## Gallus gallus Fructose-bisphosphate aldolase B (ALDOB) [P07341]

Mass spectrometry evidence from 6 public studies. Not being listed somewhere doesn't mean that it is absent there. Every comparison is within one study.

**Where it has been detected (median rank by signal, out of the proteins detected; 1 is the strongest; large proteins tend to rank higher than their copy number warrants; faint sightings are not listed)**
liver — no. 2 of 3300 (2 studies, 1 to 3)
skeletal muscle — no. 56 of 1000 (1 study)
midbrain — no. 800 of 5800 (1 study)
blood plasma — no. 310 of 660 (1 study)
bursa of Fabricius (Gallus gallus with Reticuloendotheliosis virus) — no. 2100 of 5600 (1 study)

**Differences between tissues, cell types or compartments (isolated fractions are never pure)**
migrasomes (collagen) vs cell body — Gallus gallus embryo cells — 2× lower (n=3)
migrasomes (trypsin) vs cell body — Gallus gallus embryo cells — 2.6× lower (n=2)